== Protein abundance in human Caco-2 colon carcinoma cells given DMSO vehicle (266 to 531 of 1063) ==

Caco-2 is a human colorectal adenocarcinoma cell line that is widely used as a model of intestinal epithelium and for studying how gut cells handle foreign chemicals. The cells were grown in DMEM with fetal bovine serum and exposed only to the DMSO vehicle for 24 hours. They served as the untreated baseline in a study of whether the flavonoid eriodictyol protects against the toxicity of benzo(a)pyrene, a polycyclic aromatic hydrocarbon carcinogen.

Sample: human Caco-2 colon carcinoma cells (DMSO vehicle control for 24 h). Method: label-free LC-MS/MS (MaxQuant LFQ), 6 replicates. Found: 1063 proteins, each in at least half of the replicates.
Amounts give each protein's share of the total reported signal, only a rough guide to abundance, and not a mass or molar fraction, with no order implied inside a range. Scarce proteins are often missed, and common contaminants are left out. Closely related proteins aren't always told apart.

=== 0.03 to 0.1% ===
gene name	protein name
ACTN1	Alpha-actinin-1
AGR2	Anterior gradient protein 2 homolog
AHSA1	Activator of 90 kDa heat shock protein ATPase homolog 1
ALDH7A1	Alpha-aminoadipic semialdehyde dehydrogenase
ALPG	Alkaline phosphatase, germ cell type
ALYREF	THO complex subunit 4
ANXA1	Annexin A1
ANXA11	Annexin A11
APEX1	DNA repair nuclease/redox regulator APEX1
ARHGDIA	Rho GDP-dissociation inhibitor 1
ATP2A2	Sarcoplasmic/endoplasmic reticulum calcium ATPase 2
BLVRB	Flavin reductase (NADPH)
BTF3	Transcription factor BTF3
CACYBP	Calcyclin-binding protein
CAD	Multifunctional protein CAD
CAND1	Cullin-associated NEDD8-dissociated protein 1
CAPRIN1	Caprin-1
CBX3	Chromobox protein homolog 3
CDK1	Cyclin-dependent kinase 1
CNPY2	Protein canopy homolog 2
COPB1	Coatomer subunit beta
COTL1	Coactosin-like protein
CPNE1	Copine-1
CSNK2A3/CSNK2A1	Casein kinase II subunit alpha 3
CSRP1	Cysteine and glycine-rich protein 1
CTNND1	Catenin delta-1
DARS1	Aspartate--tRNA ligase, cytoplasmic
DDX1	ATP-dependent RNA helicase DDX1
DDX21	Nucleolar RNA helicase 2
DHX15	ATP-dependent RNA helicase DHX15
DIAPH1	Protein diaphanous homolog 1
DKFZp686O15119	glutaminase
DNAJA1	DnaJ homolog subfamily A member 1
DNMT1	DNA (cytosine-5)-methyltransferase 1
DSTN	Destrin
DYNC1H1	Cytoplasmic dynein 1 heavy chain 1
EFTUD2	116 kDa U5 small nuclear ribonucleoprotein component
EIF2S2	Eukaryotic translation initiation factor 2 subunit 2
EIF2S3/EIF2S3B	Eukaryotic translation initiation factor 2 subunit 3
EIF3A	Eukaryotic translation initiation factor 3 subunit A
EIF3D	Eukaryotic translation initiation factor 3 subunit D
EIF3F	Eukaryotic translation initiation factor 3 subunit F
EIF4A3	Eukaryotic initiation factor 4A-III
EIF4H	Eukaryotic translation initiation factor 4H
EPCAM	Epithelial cell adhesion molecule
EPRS1	Bifunctional glutamate/proline--tRNA ligase
ETF1	Eukaryotic peptide chain release factor subunit 1
ETFA	Electron transfer flavoprotein subunit alpha, mitochondrial
FABP1	Fatty acid-binding protein, liver
FARSB	Phenylalanine--tRNA ligase beta subunit
FH	Fumarate hydratase, mitochondrial
FUBP1	Far upstream element-binding protein 1
FUS	RNA-binding protein FUS
GFPT1	Glutamine--fructose-6-phosphate aminotransferase [isomerizing] 1
GLO1	Lactoylglutathione lyase
GMPS	GMP synthase [glutamine-hydrolyzing]
GOT1	Aspartate aminotransferase, cytoplasmic
GOT2	Aspartate aminotransferase, mitochondrial
HADHA	Trifunctional enzyme subunit alpha, mitochondrial
HDGF	Hepatoma-derived growth factor
HINT1	Adenosine 5'-monophosphoramidase HINT1
HMGB1	High mobility group protein B1
HNRNPDL	Heterogeneous nuclear ribonucleoprotein D-like
HNRNPR	Heterogeneous nuclear ribonucleoprotein R
HYOU1	Hypoxia up-regulated protein 1
ILF2	Interleukin enhancer-binding factor 2
ILF3	Interleukin enhancer-binding factor 3
IMPDH2	Inosine-5'-monophosphate dehydrogenase 2
IPO7	Importin-7
IQGAP1	Ras GTPase-activating-like protein IQGAP1
KARS1	Lysine--tRNA ligase
LAMP2	Lysosome-associated membrane glycoprotein 2
MCM3	DNA replication licensing factor MCM3
MCM4	DNA replication licensing factor MCM4
MCM6	DNA replication licensing factor MCM6
MDH1	Malate dehydrogenase, cytoplasmic
MRPL12	Large ribosomal subunit protein bL12m
MYL12A/MYL12B/MYL9	Myosin regulatory light chain 12A
MYL6	Myosin light polypeptide 6
NARS1	Asparagine--tRNA ligase, cytoplasmic
NASP	Nuclear autoantigenic sperm protein
NUTF2	Nuclear transport factor 2
PCBD1	Pterin-4-alpha-carbinolamine dehydratase
PDCD5	Programmed cell death protein 5
PDIA4	Protein disulfide-isomerase A4
PDLIM1	PDZ and LIM domain protein 1
PFKP	ATP-dependent 6-phosphofructokinase, platelet type
PPP2CA/PPP2CB	Serine/threonine-protein phosphatase 2A catalytic subunit alpha isoform
PPP2R5D	Serine/threonine-protein phosphatase 2A 56 kDa regulatory subunit delta isoform
PPP2R5E	Serine/threonine-protein phosphatase 2A 56 kDa regulatory subunit epsilon isoform
PRDX2	Peroxiredoxin-2
PRMT1	Protein arginine N-methyltransferase 1
PRPS2	Ribose-phosphate pyrophosphokinase 2
PSMA4	Proteasome subunit alpha type-4
PSMA6	Proteasome subunit alpha type-6
PSMB1	Proteasome subunit beta type-1
PSMB3	Proteasome subunit beta type-3
PSMC1	26S proteasome regulatory subunit 4
PSMC3	26S proteasome regulatory subunit 6A
PSMC4	26S proteasome regulatory subunit 6B
PSMC5	26S proteasome regulatory subunit 8
PSMD11	26S proteasome non-ATPase regulatory subunit 11
PSMD13	26S proteasome non-ATPase regulatory subunit 13
PTGES3	Prostaglandin E synthase 3
PTMA	Prothymosin alpha
RAB11A/RAB11B	Ras-related protein Rab-11A
RAB6A/RAB6B	Ras-related protein Rab-6A
RBBP4	Histone-binding protein RBBP4
RBM3	RNA-binding protein 3
RCN1	Reticulocalbin-1
RPL10	Ribosomal protein L10
RPL11	Large ribosomal subunit protein uL5
RPL13A/RPL13AP3	Large ribosomal subunit protein uL13
RPL15	Large ribosomal subunit protein eL15
RPL19	Large ribosomal subunit protein eL19
RPL21	Large ribosomal subunit protein eL21
RPL23A	Large ribosomal subunit protein uL23
RPL27	Large ribosomal subunit protein eL27
RPL30	Large ribosomal subunit protein eL30
RPL32	Large ribosomal subunit protein eL32
RPL5	Large ribosomal subunit protein uL18
RPL6	Large ribosomal subunit protein eL6
RPL8	Large ribosomal subunit protein uL2
RPS10/RPS10P5	Small ribosomal subunit protein eS10
RPS11	Small ribosomal subunit protein uS17
RPS17	Small ribosomal subunit protein eS17
RPS18	Small ribosomal subunit protein uS13
RPS9	Small ribosomal subunit protein uS4
RTRAF	RNA transcription, translation and transport factor protein
RUVBL1	RuvB-like 1
RUVBL2	RuvB-like 2
SF3B1	Splicing factor 3B subunit 1
SF3B3	Splicing factor 3B subunit 3
SFPQ	Splicing factor, proline- and glutamine-rich
SMS	Spermine synthase
SNRNP70	U1 small nuclear ribonucleoprotein 70 kDa
SNRPD1	Small nuclear ribonucleoprotein Sm D1
SNRPD2	Small nuclear ribonucleoprotein Sm D2
SNRPN/SNRPB	Small nuclear ribonucleoprotein-associated protein N
SPTAN1	Spectrin alpha chain, non-erythrocytic 1
SRSF1	Serine/arginine-rich splicing factor 1
ST13/ST13P4	Hsc70-interacting protein
STOML2	Stomatin-like protein 2, mitochondrial
STRAP	Serine-threonine kinase receptor-associated protein
TALDO1	Transaldolase
TBCA	Tubulin-specific chaperone A
TLN1	Talin-1
TMPO	Lamina-associated polypeptide 2, isoform alpha
TNPO1	Transportin-1
TPD52L2	Tumor protein D54
TRAP1	Heat shock protein 75 kDa, mitochondrial
TSN	Translin
U2AF2	Splicing factor U2AF 65 kDa subunit
UBA1	Ubiquitin-like modifier-activating enzyme 1
UBA2	SUMO-activating enzyme subunit 2
UBE2L3/UBE2L5	Ubiquitin-conjugating enzyme E2 L3
USP5	Ubiquitin carboxyl-terminal hydrolase 5
VARS1	Valine--tRNA ligase
YWHAG	14-3-3 protein gamma
ZYX	Zyxin

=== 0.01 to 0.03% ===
gene	description
AARS1	Alanine--tRNA ligase, cytoplasmic
ABCE1	ATP-binding cassette sub-family E member 1
ACACA	Acetyl-CoA carboxylase 1
ACAT1	Acetyl-CoA acetyltransferase, mitochondrial
ACP1	Low molecular weight phosphotyrosine protein phosphatase
ADSS2	Adenylosuccinate synthetase isozyme 2
AK2	Adenylate kinase 2, mitochondrial
AKR1C1/AKR1C2	Aldo-keto reductase family 1 member C1
ANXA4	Annexin A4
ARF4	ADP-ribosylation factor 4
ATOX1	Copper transport protein ATOX1
ATP1B1	Sodium/potassium-transporting ATPase subunit beta-1
ATP5PO	ATP synthase peripheral stalk subunit OSCP, mitochondrial
BAG2	BAG family molecular chaperone regulator 2
BCCIP	BRCA2 and CDKN1A-interacting protein
BSG	Basigin
BUB3	Mitotic checkpoint protein BUB3
CAPN2	Calpain-2 catalytic subunit
CAPZB	F-actin-capping protein subunit beta
CDC37	Hsp90 co-chaperone Cdc37
CHORDC1	Cysteine and histidine-rich domain-containing protein 1
COPA	Coatomer subunit alpha
COPG1	Coatomer subunit gamma-1
cox2	Cytochrome c oxidase subunit 2
CS	Citrate synthase, mitochondrial
CSTB	Cystatin-B
CTSD	Cathepsin D
CYCS	Cytochrome c
DAZAP1	DAZ-associated protein 1
DDX17	Probable ATP-dependent RNA helicase DDX17
DLD	Dihydrolipoyl dehydrogenase, mitochondrial
DSP	Desmoplakin
ECI1	Enoyl-CoA delta isomerase 1, mitochondrial
EIF1/EIF1B	Eukaryotic translation initiation factor 1
EIF1AX/EIF1AY	Eukaryotic translation initiation factor 1A, X-chromosomal
EIF2S1	Eukaryotic translation initiation factor 2 subunit 1
EIF3M	Eukaryotic translation initiation factor 3 subunit M
EIF4G2	Eukaryotic translation initiation factor 4 gamma 2
EIF5	Eukaryotic translation initiation factor 5
EIF5B	Eukaryotic translation initiation factor 5B
ERH	Enhancer of rudimentary homolog
FARSA	Phenylalanine--tRNA ligase alpha subunit
FDPS	Farnesyl pyrophosphate synthase
FEN1	Flap endonuclease 1
FKBP1A	Peptidyl-prolyl cis-trans isomerase FKBP1A
FKBP3	Peptidyl-prolyl cis-trans isomerase FKBP3
GARS1	Glycine--tRNA ligase
GCN1	Stalled ribosome sensor GCN1
GLUD1/GLUD2	Glutamate dehydrogenase 1, mitochondrial
GSPT1	Eukaryotic peptide chain release factor GTP-binding subunit ERF3A
GSR	Glutathione reductase, mitochondrial
H1-5	Histone H1.5
HARS1	Histidine--tRNA ligase, cytoplasmic
HEL-S-61	Kinesin-like protein
HLA-A	HLA class I histocompatibility antigen, A alpha chain
HNRNPH3	Heterogeneous nuclear ribonucleoprotein H3
HPRT1	Hypoxanthine-guanine phosphoribosyltransferase
HSD17B10	3-hydroxyacyl-CoA dehydrogenase type-2
IMMT	MICOS complex subunit MIC60
LARS1	Leucine--tRNA ligase, cytoplasmic
LASP1	LIM and SH3 domain protein 1
LMNA	Prelamin-A/C
M6PR	Cation-dependent mannose-6-phosphate receptor
NPEPPS/NPEPPSL1	Puromycin-sensitive aminopeptidase
NUDC	Nuclear migration protein nudC
NUDT5	ADP-sugar pyrophosphatase
OAT	Ornithine aminotransferase, mitochondrial
PCMT1	Protein-L-isoaspartate(D-aspartate) O-methyltransferase
PLIN3	Perilipin-3
PLS3	Plastin-3
PRDX5	Peroxiredoxin-5, mitochondrial
PRKCSH	Glucosidase 2 subunit beta
PSMA1	Proteasome subunit alpha type-1
PSMA2	Proteasome subunit alpha type-2
PSMC2	26S proteasome regulatory subunit 7
PSMD1	26S proteasome non-ATPase regulatory subunit 1
PSME1	Proteasome activator complex subunit 1
PSME2	Proteasome activator complex subunit 2
PUF60	Poly(U)-binding-splicing factor PUF60
RAB5C	Ras-related protein Rab-5C
RAD23B	UV excision repair protein RAD23 homolog B
RCC2	Protein RCC2
RPL18A	Large ribosomal subunit protein eL20
RPS13	Small ribosomal subunit protein uS15
RTCB	RNA-splicing ligase RtcB homolog
RTN4	Reticulon-4
SAR1A	Small COPII coat GTPase SAR1A
SEPTIN2	Septin-2
SKP1	S-phase kinase-associated protein 1
SLC1A5	Neutral amino acid transporter B(0)
SOD2	Superoxide dismutase [Mn], mitochondrial
SRSF2	Serine/arginine-rich splicing factor 2
SSBP1	Single-stranded DNA-binding protein, mitochondrial
SSR4	Translocon-associated protein subunit delta
SSRP1	FACT complex subunit SSRP1
SURF4	Surfeit locus protein 4
TXNDC5	Thioredoxin domain-containing protein 5
UBE2V1	Ubiquitin-conjugating enzyme E2 variant 1
UGP2	UTP--glucose-1-phosphate uridylyltransferase
UQCRC1	Cytochrome b-c1 complex subunit 1, mitochondrial
VCL	Vinculin
VPS35	Vacuolar protein sorting-associated protein 35
YARS1	Tyrosine--tRNA ligase, cytoplasmic
YBX1	Y-box-binding protein 1
YWHAH	14-3-3 protein eta
ZW10	Centromere/kinetochore protein zw10 homolog